# Trypanosoma cruzi UDP-GlcNAc:polypeptide N-acetylglucosaminyltransferase (TCDM_05104)

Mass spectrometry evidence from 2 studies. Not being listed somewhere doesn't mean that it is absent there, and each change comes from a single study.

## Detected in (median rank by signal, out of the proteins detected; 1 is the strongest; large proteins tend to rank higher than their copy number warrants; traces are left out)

* cultured cells  #680 of 3400 (2 studies, 490 to 870)
* cultured cells (Trypanosoma cruzi with Rattus norvegicus)  #1300 of 3100 (1 study)

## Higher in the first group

* cell-derived trypomastigotes vs epimastigotes [Trypanosoma cruzi Sylvio X10 cell culture-derived trypomastigotes from infected H9-C2 cardiomyocyte cultures vs Trypanosoma cruzi Sylvio X10 epimastigotes from axenic culture]: 1.4× (n=4)

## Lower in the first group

* metacyclic trypomastigotes vs epimastigotes [Trypanosoma cruzi Sylvio X10 metacyclic trypomastigotes purified from culture vs Trypanosoma cruzi Sylvio X10 epimastigotes from axenic culture]: 2.7× (n=4)
* amastigotes vs epimastigotes [Trypanosoma cruzi Sylvio X10 amastigotes purified from infected H9-C2 cardiomyocyte cultures vs Trypanosoma cruzi Sylvio X10 epimastigotes from axenic culture]: 1.8× (n=4)